Title: PC O-18:3_16:0

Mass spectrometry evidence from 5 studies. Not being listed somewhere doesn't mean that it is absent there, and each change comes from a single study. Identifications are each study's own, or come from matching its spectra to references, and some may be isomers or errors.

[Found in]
- skeletal muscle (Danio rerio)  1 study
- bone (Homo sapiens)  1 study
- MIA PaCa-2 cells (Homo sapiens)  1 study
- mPDAC1 cells (Mus musculus)  1 study
- pancreatic cancer cells (Mus musculus)  1 study
- bone marrow-derived macrophages (Mus musculus)  1 study

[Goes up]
- mouse pancreatic ductal adenocarcinoma mPDAC1 cells cultured in TIFM supplemented with arginine (1.149 mM); alpha-eleostearic acid (50 uM, 24 h) vs vehicle, in TIFM plus arginine: 2.3-fold (n=3)
- KrasG12D; Trp53-null mouse pancreatic ductal adenocarcinoma cells (mPDAC1) cultured in RPMI-1640; lipid-depleted vs lipid-replete serum, in RPMI: 1.7-fold (n=3)

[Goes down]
- bone marrow-derived macrophages from mice; LPS plus IFNγ vs untreated: 4.6-fold (n=4)